PIR3, Cell wall mannoprotein PIR3, Saccharomyces cerevisiae

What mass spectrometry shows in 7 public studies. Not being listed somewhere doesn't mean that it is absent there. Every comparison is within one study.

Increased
* tunicamycin (4 h) vs untreated, in wild-type Saccharomyces cerevisiae cells grown in SCD medium: quantified only in WT tunicamycin 4 h (n=4)
* tunicamycin (4 h) vs untreated, in rpn4 deletion cells, in wild-type Saccharomyces cerevisiae cells grown in SCD medium: quantified only in rpn4 tunicamycin 4 h (n=4)
* 42 °C for 60 min vs 25 °C, wild type, in Saccharomyces cerevisiae cells: quantified only in WT soluble 42C (n=3)
* 37 °C for 60 min vs 25 °C, Hsf1-depleted Msn2/4-deleted cells, in Saccharomyces cerevisiae cells: quantified only in Mutant pellet 37C (n=3)
* Hsf1 depletion with Msn2/Msn4 deletion vs wild type, at 37 °C for 60 min, in Saccharomyces cerevisiae cells: 3.7-fold (n=3)
* 2 h glycerol at 37°C vs glucose, wild type, in Saccharomyces cerevisiae BY4741 cells: quantified only in WT glycerol (n=4)
* glucose starvation in SC medium for 1 h vs exponential growth in glucose medium, in haploid Saccharomyces cerevisiae cells grown in SCD medium: 4.7-fold (n=4)
* glucose starvation in SC medium for 20 h vs exponential growth in glucose medium, in haploid Saccharomyces cerevisiae cells grown in SCD medium: 2.8-fold (n=4)
* prior heat shock vs no heat shock, 1 h glucose starvation, in haploid Saccharomyces cerevisiae cells grown in SCD medium: 4.3-fold (n=4)
* prior heat shock vs no heat shock, 20 h glucose starvation, in haploid Saccharomyces cerevisiae cells grown in SCD medium: 2.4-fold (n=4)

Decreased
* Zeocin vs untreated, in wild-type cells, in whole-cell extract of alpha-factor G1-arrested Saccharomyces cerevisiae cells: 1.6-fold (n=3)
* Zeocin vs untreated, in arp8 deletion cells, in whole-cell extract of alpha-factor G1-arrested Saccharomyces cerevisiae cells: 1.6-fold (n=3)
* Hsf1 depletion with Msn2/Msn4 deletion vs wild type, at 42 °C for 60 min, in Saccharomyces cerevisiae cells: quantified only in WT soluble 42C (n=3)
* pho81 deletion vs wild type, both under phosphate starvation, in Saccharomyces cerevisiae W303-derived yeast cells: quantified only in WT phosphate-starved (n=3)
* atg13 pho81 double deletion vs wild type, both under phosphate starvation, in Saccharomyces cerevisiae W303-derived yeast cells: quantified only in WT phosphate-starved (n=3)
* oleate vs glucose as carbon source, in whole cells of Saccharomyces cerevisiae strain BY4741: quantified only in glucose (n=4)